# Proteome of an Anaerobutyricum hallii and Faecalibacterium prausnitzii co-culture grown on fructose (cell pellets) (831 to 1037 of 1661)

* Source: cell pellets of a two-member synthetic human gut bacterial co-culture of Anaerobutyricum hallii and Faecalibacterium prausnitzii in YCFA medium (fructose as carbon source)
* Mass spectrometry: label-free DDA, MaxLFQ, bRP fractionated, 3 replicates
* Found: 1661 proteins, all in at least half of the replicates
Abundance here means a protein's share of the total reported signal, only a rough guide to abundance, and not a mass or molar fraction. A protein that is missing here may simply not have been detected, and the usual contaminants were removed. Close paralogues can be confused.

rank	id	protein	matched species	amount (ppm)	found in
831	WP_005934516.1	C39 family peptidase	Faecalibacterium prausnitzii	120	3/3
832	WP_005932148.1	peptidase domain-containing ABC transporter	Faecalibacterium prausnitzii	120	3/3
833	WP_005932247.1	ABC transporter permease	Faecalibacterium prausnitzii	120	3/3
834	WP_005928440.1	3-dehydroquinate synthase	Faecalibacterium prausnitzii	120	3/3
835	WP_035394621.1	molecular chaperone DnaJ	Faecalibacterium prausnitzii	120	3/3
836	WP_005930096.1	hypothetical protein	Faecalibacterium prausnitzii	120	3/3
837	WP_099357185.1	noncanonical pyrimidine nucleotidase, YjjG family	Faecalibacterium prausnitzii	120	3/3
838	WP_005932883.1	signal recognition particle-docking protein FtsY	Faecalibacterium prausnitzii	120	3/3
839	WP_005934865.1	SAM-dependent methyltransferase	Faecalibacterium prausnitzii	120	3/3
840	WP_005932324.1	NfeD family protein	Faecalibacterium prausnitzii	120	3/3
841	WP_005931873.1	hypothetical protein	Faecalibacterium prausnitzii	120	3/3
842	WP_035394994.1	hypothetical protein	Faecalibacterium prausnitzii	120	3/3
843	WP_096240718.1	carboxyl transferase	Anaerobutyricum hallii	120	3/3
844	WP_005929026.1	efflux RND transporter permease subunit	Faecalibacterium prausnitzii	120	3/3
845	WP_005935013.1	hypothetical protein	Faecalibacterium prausnitzii	120	3/3
846	WP_005934430.1	YhcH/YjgK/YiaL family protein	Faecalibacterium prausnitzii	120	3/3
847	WP_005920501.1	50S ribosomal protein L33		120	3/3
848	WP_096239812.1	FprA family A-type flavoprotein	Anaerobutyricum hallii	120	3/3
849	WP_005929262.1	DEAD/DEAH box helicase	Faecalibacterium prausnitzii	120	3/3
850	WP_035394446.1	PhoH family protein	Faecalibacterium prausnitzii	120	3/3
851	WP_035393714.1	sugar phosphate isomerase/epimerase	Faecalibacterium prausnitzii	120	3/3
852	WP_096238994.1	ornithine carbamoyltransferase		120	3/3
853	WP_005935658.1	nitroreductase family protein	Faecalibacterium prausnitzii	120	2/3
854	WP_096241539.1	UDP-N-acetylmuramoyl-L-alanyl-D-glutamate--2,6-diaminopimelate ligase	Anaerobutyricum hallii	120	3/3
855	WP_035393693.1	peptidase M16	Faecalibacterium prausnitzii	120	3/3
856	WP_099357186.1	lipase	Faecalibacterium prausnitzii	120	3/3
857	WP_005931038.1	transcriptional regulator	Faecalibacterium prausnitzii	120	3/3
858	WP_099357290.1	YgiQ family radical SAM protein	Faecalibacterium prausnitzii	120	3/3
859	WP_035394006.1	Zn-dependent alcohol dehydrogenase	Faecalibacterium prausnitzii	120	3/3
860	WP_005929222.1	AAA family ATPase	Faecalibacterium prausnitzii	120	3/3
861	WP_096240751.1	rod shape-determining protein		110	3/3
862	WP_005934487.1	class I SAM-dependent rRNA methyltransferase	Faecalibacterium prausnitzii	110	3/3
863	WP_021907615.1	PFL family protein		110	3/3
864	WP_096240996.1	glutamine-hydrolyzing GMP synthase	Anaerobutyricum hallii	110	3/3
865	WP_005934594.1	DUF262 domain-containing protein	Faecalibacterium prausnitzii	110	3/3
866	WP_005930465.1	2-hydroxyglutaryl-CoA dehydratase	Faecalibacterium prausnitzii	110	3/3
867	WP_096238916.1	serine--tRNA ligase	Anaerobutyricum hallii	110	3/3
868	WP_005928866.1	bifunctional glutamate N-acetyltransferase/amino-acid acetyltransferase ArgJ	Faecalibacterium prausnitzii	110	3/3
869	WP_005936530.1		Faecalibacterium prausnitzii	110	3/3
870	WP_099357316.1	UDP-galactopyranose mutase	Faecalibacterium prausnitzii	110	3/3
871	WP_005935603.1	aminotransferase class I/II-fold pyridoxal phosphate-dependent enzyme	Faecalibacterium prausnitzii	110	3/3
872	WP_005929450.1	ABC transporter ATP-binding protein	Faecalibacterium prausnitzii	110	3/3
873	WP_096239235.1	FGGY-family carbohydrate kinase		110	3/3
874	WP_021906797.1	aspartate carbamoyltransferase regulatory subunit		110	3/3
875	WP_005933838.1	homoserine dehydrogenase	Faecalibacterium prausnitzii	110	3/3
876	WP_035393907.1	ATP-binding cassette domain-containing protein	Faecalibacterium prausnitzii	110	3/3
877	WP_005928516.1	Sapep family Mn(2+)-dependent dipeptidase	Faecalibacterium prausnitzii	110	3/3
878	WP_005935323.1	hypothetical protein	Faecalibacterium prausnitzii	110	3/3
879	WP_096238976.1	glutamate-1-semialdehyde 2,1-aminomutase		110	3/3
880	WP_099357193.1	molybdopterin dehydrogenase	Faecalibacterium prausnitzii	110	3/3
881	WP_005934361.1	polyphosphate kinase 1	Faecalibacterium prausnitzii	110	3/3
882	WP_005935190.1	ABC transporter ATP-binding protein	Faecalibacterium prausnitzii	110	3/3
883	WP_035394648.1	type 1 glutamine amidotransferase-like domain-containing protein	Faecalibacterium prausnitzii	110	3/3
884	WP_096240927.1	2-C-methyl-D-erythritol 4-phosphate cytidylyltransferase		110	3/3
885	WP_005934257.1		Faecalibacterium prausnitzii	110	3/3
886	WP_096240875.1	preprotein translocase subunit SecA		110	3/3
887	WP_021906989.1	3-phosphoserine/phosphohydroxythreonine transaminase		110	3/3
888	WP_096239391.1	LL-diaminopimelate aminotransferase	Anaerobutyricum hallii	110	3/3
889	WP_021907271.1	basic amino acid ABC transporter substrate-binding protein	Anaerobutyricum hallii	110	3/3
890	WP_096239708.1	O-acetylhomoserine aminocarboxypropyltransferase/cysteine synthase	Anaerobutyricum hallii	110	3/3
891	WP_005934949.1	hypothetical protein	Faecalibacterium prausnitzii	110	3/3
892	WP_005928855.1	ornithine carbamoyltransferase	Faecalibacterium prausnitzii	110	2/3
893	WP_005936151.1	deoxynucleoside kinase	Faecalibacterium prausnitzii	110	3/3
894	WP_096240846.1	histidine--tRNA ligase	Anaerobutyricum hallii	110	3/3
895	WP_005934863.1	energy-coupling factor transporter ATPase	Faecalibacterium prausnitzii	110	3/3
896	WP_005929339.1	ornithine carbamoyltransferase	Faecalibacterium prausnitzii	110	3/3
897	WP_005935416.1	hypothetical protein	Faecalibacterium prausnitzii	110	3/3
898	WP_005929550.1	toxin-antitoxin system antitoxin component	Faecalibacterium prausnitzii	110	3/3
899	WP_096239446.1	3-oxoacyl-[acyl-carrier-protein] reductase		110	3/3
900	WP_005933096.1	4Fe-4S dicluster domain-containing protein	Faecalibacterium prausnitzii	110	3/3
901	WP_005934710.1	alanyl-tRNA editing protein	Faecalibacterium prausnitzii	110	3/3
902	WP_005931664.1	ABC transporter substrate-binding protein	Faecalibacterium prausnitzii	100	3/3
903	WP_005932117.1	class I SAM-dependent RNA methyltransferase	Faecalibacterium prausnitzii	100	3/3
904	WP_096239021.1	phenylalanine--tRNA ligase subunit beta	Anaerobutyricum hallii	100	3/3
905	WP_005932946.1	hypothetical protein	Faecalibacterium prausnitzii	100	3/3
906	WP_005921832.1	50S ribosomal protein L36		100	3/3
907	WP_005935229.1	hypothetical protein	Faecalibacterium prausnitzii	100	3/3
908	WP_005931562.1	ATP-dependent zinc metalloprotease FtsH	Faecalibacterium prausnitzii	100	3/3
909	WP_096241417.1	D-alanine--D-alanine ligase		100	3/3
910	WP_005344024.1	30S ribosomal protein S6		100	3/3
911	WP_035393233.1	stage 0 sporulation family protein	Faecalibacterium prausnitzii	100	3/3
912	WP_005934580.1	O-acetylhomoserine aminocarboxypropyltransferase/cysteine synthase	Faecalibacterium prausnitzii	100	3/3
913	WP_035394417.1	cysteine hydrolase	Faecalibacterium prausnitzii	100	3/3
914	WP_005934946.1	glycoside hydrolase family 28 protein	Faecalibacterium prausnitzii	100	3/3
915	WP_097770595.1	amidophosphoribosyltransferase	Faecalibacterium prausnitzii	100	3/3
916	WP_005928399.1	aldo/keto reductase	Faecalibacterium prausnitzii	100	3/3
917	WP_005932634.1	heavy metal translocating P-type ATPase	Faecalibacterium prausnitzii	100	3/3
918	WP_035394619.1	lysozyme M1 (1,4-beta-N-acetylmuramidase)	Faecalibacterium prausnitzii	100	3/3
919	WP_005931833.1	Cof-type HAD-IIB family hydrolase	Faecalibacterium prausnitzii	100	3/3
920	WP_021907914.1	adenylosuccinate lyase	Anaerobutyricum hallii	100	3/3
921	WP_021907743.1	hypothetical protein		100	3/3
922	WP_097770458.1	Cof-type HAD-IIB family hydrolase	Faecalibacterium prausnitzii	100	3/3
923	WP_005934960.1	hypothetical protein	Faecalibacterium prausnitzii	99	3/3
924	WP_005934091.1	alpha-glucosidase	Faecalibacterium prausnitzii	99	3/3
925	WP_099357293.1	TPM domain-containing protein	Faecalibacterium prausnitzii	99	3/3
926	WP_005930988.1	Trk system potassium transporter TrkA	Faecalibacterium prausnitzii	99	3/3
927	WP_096238846.1	Fe-S-containing hydro-lyase	Anaerobutyricum hallii	99	3/3
928	WP_005929099.1	NUDIX hydrolase	Faecalibacterium prausnitzii	99	3/3
929	WP_097772201.1	threonylcarbamoyl-AMP synthase	Faecalibacterium prausnitzii	98	3/3
930	WP_021906592.1	S1 RNA-binding domain-containing protein		98	3/3
931	WP_035393701.1	ROK family protein	Faecalibacterium prausnitzii	97	3/3
932	WP_005344029.1	30S ribosomal protein S18		97	3/3
933	WP_035394827.1	rubrerythrin family protein	Faecalibacterium prausnitzii	97	3/3
934	WP_005930152.1	aminotransferase class V-fold PLP-dependent enzyme	Faecalibacterium prausnitzii	96	3/3
935	WP_005928911.1	alpha/beta hydrolase	Faecalibacterium prausnitzii	96	3/3
936	WP_035394063.1	peptide chain release factor 1	Faecalibacterium prausnitzii	96	3/3
937	WP_096239010.1	threonine--tRNA ligase	Anaerobutyricum hallii	96	3/3
938	WP_005932970.1	polyamine aminopropyltransferase	Faecalibacterium prausnitzii	96	3/3
939	WP_005930594.1	DUF4981 domain-containing protein	Faecalibacterium prausnitzii	96	3/3
940	WP_005936533.1	GNAT family N-acetyltransferase	Faecalibacterium prausnitzii	96	3/3
941	WP_099357312.1	molybdopterin molybdotransferase MoeA	Faecalibacterium prausnitzii	96	3/3
942	WP_005932211.1	rRNA pseudouridine synthase	Faecalibacterium prausnitzii	95	3/3
943	WP_096239185.1	ABC transporter substrate-binding protein	Anaerobutyricum hallii	95	3/3
944	WP_035393719.1	DNA polymerase III subunit gamma/tau	Faecalibacterium prausnitzii	95	3/3
945	WP_005929178.1	ParA family protein	Faecalibacterium prausnitzii	95	3/3
946	WP_096239481.1	ABC transporter substrate-binding protein	Anaerobutyricum hallii	94	3/3
947	WP_021908167.1	translation initiation factor IF-3		94	3/3
948	WP_005934432.1	ROK family protein	Faecalibacterium prausnitzii	94	3/3
949	WP_005932934.1	hypothetical protein	Faecalibacterium prausnitzii	94	3/3
950	WP_005932030.1	carboxylesterase family protein	Faecalibacterium prausnitzii	94	3/3
951	WP_005929245.1	hypothetical protein	Faecalibacterium prausnitzii	93	3/3
952	WP_099357233.1	aldo/keto reductase	Faecalibacterium prausnitzii	93	3/3
953	WP_005933420.1	hypothetical protein	Faecalibacterium prausnitzii	93	3/3
954	WP_005930633.1	SAM-dependent DNA methyltransferase	Faecalibacterium prausnitzii	93	3/3
955	WP_005928713.1	patatin-like phospholipase family protein	Faecalibacterium prausnitzii	93	3/3
956	WP_096240385.1	SEC-C domain-containing protein		93	3/3
957	WP_035393742.1	Gfo/Idh/MocA family oxidoreductase	Faecalibacterium prausnitzii	93	3/3
958	WP_021907382.1	carbamoyl phosphate synthase small subunit		92	3/3
959	WP_005932315.1	magnesium transporter	Faecalibacterium prausnitzii	92	3/3
960	WP_005934485.1	CYTH domain-containing protein	Faecalibacterium prausnitzii	92	3/3
961	WP_096239098.1	peptide chain release factor 1	Anaerobutyricum hallii	91	3/3
962	WP_005931608.1	type II restriction endonuclease NgoMIV	Faecalibacterium prausnitzii	91	3/3
963	WP_099357235.1	pyridoxamine kinase	Faecalibacterium prausnitzii	91	3/3
964	WP_005936130.1	AAA family ATPase	Faecalibacterium prausnitzii	91	3/3
965	WP_035394439.1	TlyA family RNA methyltransferase	Faecalibacterium prausnitzii	91	3/3
966	WP_163397092.1	hypothetical protein	Faecalibacterium prausnitzii	91	3/3
967	WP_005931054.1	S-ribosylhomocysteine lyase	Faecalibacterium prausnitzii	91	3/3
968	WP_005934447.1	GntR family transcriptional regulator	Faecalibacterium prausnitzii	90	3/3
969	WP_005931901.1	cyclic pyranopterin monophosphate synthase MoaC	Faecalibacterium prausnitzii	90	3/3
970	WP_096238961.1	single-stranded DNA-binding protein	Anaerobutyricum hallii	90	3/3
971	WP_005932703.1	Stk1 family PASTA domain-containing Ser/Thr kinase	Faecalibacterium prausnitzii	90	3/3
972	WP_021907130.1	septum site-determining protein MinD		90	3/3
973	WP_021907108.1	orotate phosphoribosyltransferase		89	3/3
974	WP_005935536.1	phosphate acyltransferase PlsX	Faecalibacterium prausnitzii	89	3/3
975	WP_005934947.1	glycosyl hydrolase family 88	Faecalibacterium prausnitzii	89	3/3
976	WP_005930427.1	DUF5046 domain-containing protein	Faecalibacterium prausnitzii	89	3/3
977	WP_005931771.1	ABC transporter ATP-binding protein	Faecalibacterium prausnitzii	88	3/3
978	WP_096238879.1	lysine--tRNA ligase		88	3/3
979	WP_096239070.1	PTS transporter subunit EIIA	Anaerobutyricum hallii	88	3/3
980	WP_005931309.1	DegV family protein	Faecalibacterium prausnitzii	88	3/3
981	WP_005932195.1	phosphoribosylglycinamide formyltransferase	Faecalibacterium prausnitzii	88	3/3
982	WP_005931794.1	transporter substrate-binding domain-containing protein	Faecalibacterium prausnitzii	88	3/3
983	WP_035393312.1	tRNA 2-thiouridine(34) synthase MnmA	Faecalibacterium prausnitzii	88	3/3
984	WP_005934198.1	arginine repressor ArgR	Faecalibacterium prausnitzii	87	3/3
985	WP_005930007.1	alanine racemase	Faecalibacterium prausnitzii	87	3/3
986	WP_050762812.1	dihydropteroate synthase	Faecalibacterium prausnitzii	87	3/3
987	WP_005934848.1	anaerobic ribonucleoside-triphosphate reductase	Faecalibacterium prausnitzii	87	3/3
988	WP_005936432.1	AAA family ATPase	Faecalibacterium prausnitzii	86	3/3
989	WP_096239518.1	ribulokinase	Anaerobutyricum hallii	86	3/3
990	WP_005932044.1	nucleoid-associated protein	Faecalibacterium prausnitzii	86	3/3
991	WP_096241300.1	diol dehydratase reactivase subunit alpha	Anaerobutyricum hallii	86	3/3
992	WP_035394907.1	ACT domain-containing protein	Faecalibacterium prausnitzii	86	3/3
993	WP_005934925.1	fibronectin/fibrinogen-binding protein	Faecalibacterium prausnitzii	85	3/3
994	WP_035393253.1	tRNA glutamyl-Q(34) synthetase GluQRS	Faecalibacterium prausnitzii	85	2/3
995	WP_005934522.1	hypothetical protein	Faecalibacterium prausnitzii	85	3/3
996	WP_005932875.1	class I SAM-dependent methyltransferase	Faecalibacterium prausnitzii	85	3/3
997	WP_005933951.1	prolipoprotein diacylglyceryl transferase	Faecalibacterium prausnitzii	85	3/3
998	WP_035393303.1	dCMP deaminase family protein	Faecalibacterium prausnitzii	84	3/3
999	WP_005932176.1	DUF3783 domain-containing protein	Faecalibacterium prausnitzii	84	3/3
1000	WP_097770577.1	cyclodeaminase/cyclohydrolase family protein	Faecalibacterium prausnitzii	84	3/3
1001	WP_099357299.1	excinuclease ABC subunit UvrA	Faecalibacterium prausnitzii	84	3/3
1002	WP_005933147.1	asparagine synthase B	Faecalibacterium prausnitzii	84	3/3
1003	WP_005928993.1	L-serine ammonia-lyase, iron-sulfur-dependent, subunit beta	Faecalibacterium prausnitzii	84	3/3
1004	WP_005931907.1	molybdopterin-guanine dinucleotide biosynthesis protein B	Faecalibacterium prausnitzii	84	3/3
1005	EET58197.1	carboxyl transferase domain protein	Marvinbryantia formatexigens	84	3/3
1006	WP_096239596.1	alanine--tRNA ligase	Anaerobutyricum hallii	84	3/3
1007	WP_035394041.1	ribosome small subunit-dependent GTPase A	Faecalibacterium prausnitzii	84	3/3
1008	WP_163397094.1	ABC transporter ATP-binding protein	Faecalibacterium prausnitzii	83	3/3
1009	WP_021907010.1	diol dehydratase reactivase subunit alpha	Anaerobutyricum hallii	83	3/3
1010	WP_096240932.1	leucine--tRNA ligase		83	3/3
1011	WP_005934694.1	hypothetical protein	Faecalibacterium prausnitzii	82	3/3
1012	EET58217.1	Glu/Leu/Phe/Val dehydrogenase, dimerization domain protein	Marvinbryantia formatexigens	82	2/3
1013	WP_005931509.1	tRNA (adenosine(37)-N6)-threonylcarbamoyltransferase complex dimerization subunit type 1 TsaB	Faecalibacterium prausnitzii	82	3/3
1014	WP_021908236.1	ABC transporter ATP-binding protein		82	3/3
1015	WP_005933954.1	insulinase family protein	Faecalibacterium prausnitzii	82	3/3
1016	WP_096241138.1	F0F1 ATP synthase subunit beta	Anaerobutyricum hallii	81	3/3
1017	WP_005933447.1	nucleoside kinase	Faecalibacterium prausnitzii	81	3/3
1018	WP_099357298.1	DUF1934 domain-containing protein	Faecalibacterium prausnitzii	81	3/3
1019	WP_005933909.1	glutamate synthase subunit beta	Faecalibacterium prausnitzii	81	3/3
1020	WP_021906798.1	aspartate carbamoyltransferase		80	3/3
1021	WP_002575858.1	helix-turn-helix transcriptional regulator	Faecalibacterium prausnitzii	80	3/3
1022	WP_099357325.1	sodium ion-translocating decarboxylase subunit beta	Faecalibacterium prausnitzii	80	3/3
1023	WP_005929453.1	ABC transporter ATP-binding protein	Faecalibacterium prausnitzii	80	3/3
1024	WP_005346363.1	ACT domain-containing protein		80	3/3
1025	WP_021907066.1	hypothetical protein		80	3/3
1026	WP_021907673.1	elongation factor P		80	3/3
1027	WP_096239080.1	proline--tRNA ligase	Anaerobutyricum hallii	79	3/3
1028	WP_005933106.1	transcription repressor NadR	Faecalibacterium prausnitzii	79	3/3
1029	WP_096240414.1	30S ribosomal protein S20	Anaerobutyricum hallii	79	2/3
1030	WP_035393196.1	16S rRNA (uracil(1498)-N(3))-methyltransferase	Faecalibacterium prausnitzii	79	3/3
1031	WP_005934524.1	Rrf2 family transcriptional regulator	Faecalibacterium prausnitzii	79	3/3
1032	WP_021907745.1	serine hydroxymethyltransferase		79	3/3
1033	WP_005935595.1	hypothetical protein	Faecalibacterium prausnitzii	78	3/3
1034	WP_005932337.1	U32 family peptidase	Faecalibacterium prausnitzii	78	3/3
1035	WP_021907237.1	cupin domain-containing protein		78	3/3
1036	WP_002596328.1	type II toxin-antitoxin system YafQ family toxin	Faecalibacterium prausnitzii	78	2/3
1037	CS4B02G069300.1			78	3/3